Title: CCDC15 – Coiled-coil domain-containing protein 15, Homo sapiens [Q0P6D6]

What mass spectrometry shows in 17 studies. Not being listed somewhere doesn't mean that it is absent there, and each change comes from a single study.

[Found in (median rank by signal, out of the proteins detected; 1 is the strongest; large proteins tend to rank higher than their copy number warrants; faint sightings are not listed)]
* pelvis: rank 1800 of 5400 (1 study)
* vertebra: rank 2900 of 5700 (1 study)
* skull: rank 3100 of 5100 (1 study)
* pelvis bone marrow: rank 3300 of 5500 (1 study)
* vertebra bone marrow: rank 3400 of 5400 (1 study)
* Jurkat cells: rank 5100 of 7700 (1 study)

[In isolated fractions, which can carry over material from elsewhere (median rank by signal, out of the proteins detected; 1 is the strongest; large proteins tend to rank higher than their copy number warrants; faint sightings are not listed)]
* KE-37 cells, centrosomes: rank 540 of 3000 (1 study)

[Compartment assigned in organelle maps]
* mitochondrion (UniProt gives cytoplasm and cytoskeleton): NCI-H1975 cells, NCI-H2009 cells
* centrosome: HEK293 cells

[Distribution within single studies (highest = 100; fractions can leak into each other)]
* BT-549 cells 100, HCC1937 cells 79, HCC1187 cells 75, HCC1569 cells 72, down to SK-BR-3 cells 37
* T47D cells 100, SUM149PT cells 84, HCC1143 cells 84, BT-20 cells 77, down to CAL-51 cells 46
* BT-549 cells 100, MDA-MB-231 cells 92, HCC1937 cells 70, HCC2157 cells 68, down to HCC1599 cells 44

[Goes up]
* early-stage non-small cell lung cancer tumours; large cell neuroendocrine carcinoma vs adenocarcinoma: 1.3x (n=10)

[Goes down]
* human A431 epidermoid carcinoma cells; gefitinib (48 h) vs untreated, both with control siRNA: 1.4x (n=3)
* human A431 epidermoid carcinoma cells; gefitinib (48 h) vs untreated, both with BCL6 siRNA: 1.3x (n=3)
* human HEK293T cells; FOXRED1 knockout vs wild type: 2.7x (n=3)
* human HEK293T cells; NDUFAF4 knockout vs wild type: 1.7x (n=3)
* human HT-1080 fibrosarcoma cells; RSL3 vs vehicle (DMSO): 1.5x (n=3)
* proliferative early-passage human IMR90 lung fibroblasts; DMAG-17 (3 days) vs untreated: quantified only in untreated (n=3)

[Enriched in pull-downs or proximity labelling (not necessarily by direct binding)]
* APEX2 proximity-labelling streptavidin pull-downs from human HEK293 Flp-In T-REx cells; APEX2-ULK1 vs APEX2 alone, both with non-targeting siRNA: quantified only in APEX2-ULK1, control siRNA (n=3)
* GFP-Trap pull-downs from human HEK293 cells overexpressing EGFP-tagged constructs; EGFP-MAST1 truncation mast27 pull-down vs EGFP alone: quantified only in MAST1 trunc 27 (n=3)
* GFP-Trap pull-downs from human HEK293 cells overexpressing EGFP-tagged constructs; EGFP-MAST1 truncation mast116 pull-down vs EGFP alone: quantified only in MAST1 trunc 116 (n=3)
* GFP-Trap pull-downs from human HEK293 cells overexpressing EGFP-tagged constructs; EGFP-MAST1 truncation mast168 pull-down vs EGFP alone: quantified only in MAST1 trunc 168 (n=3)
* APEX2 proximity-labelling streptavidin pull-downs from human U2OS Flp-In T-REx cells expressing mitochondria-anchored FRB-FIS1; APEX2-ULK1 wild type vs APEX2 alone, both tethered to mitochondria: quantified only in ULK1 wild-type (n=3)

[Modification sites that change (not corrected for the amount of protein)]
* S14 phosphorylation (Q0P6D6): FACS-sorted erythroid cells from in vitro differentiation of human CD34+ hematopoietic stem and progenitor cells; orthochromatic stage vs polychromatophilic stage: 3.3x higher (n=4)
* S709 phosphorylation (Q0P6D6): human retinal pigment epithelial cells; USP7 inhibitor (2 h) vs untreated: 1.4x higher (n=3)
* S709 phosphorylation (Q0P6D6): human retinal pigment epithelial cells; USP7 inhibitor (4 h) vs untreated: 1.8x higher (n=2)
* S709 phosphorylation (Q0P6D6): human retinal pigment epithelial cells; okadaic acid vs untreated: 1.3x higher (n=3)